## ASPH (Aspartate beta-hydroxylase) in Canis lupus

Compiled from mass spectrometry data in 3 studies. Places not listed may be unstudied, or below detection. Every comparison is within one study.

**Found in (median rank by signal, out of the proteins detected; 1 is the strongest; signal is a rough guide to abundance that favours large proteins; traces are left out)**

- endothelial colony-forming cells  #1000 of 7200 (1 study)

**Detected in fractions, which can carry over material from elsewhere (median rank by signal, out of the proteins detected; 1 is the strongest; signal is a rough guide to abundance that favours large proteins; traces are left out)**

- ileum, mucus  #840 of 3100 (1 study)

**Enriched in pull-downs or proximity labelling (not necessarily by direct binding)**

- claudin 10b pull-down vs GFP alone, in anti-GFP pull-downs from MDCK-C7 cells expressing tagged human claudins or GFP: 2.7-fold (n=4)
- claudin 11 pull-down vs GFP alone, in anti-GFP pull-downs from MDCK-C7 cells expressing tagged human claudins or GFP: 2.1-fold (n=4)
- claudin 12 pull-down vs GFP alone, in anti-GFP pull-downs from MDCK-C7 cells expressing tagged human claudins or GFP: 2.5-fold (n=4)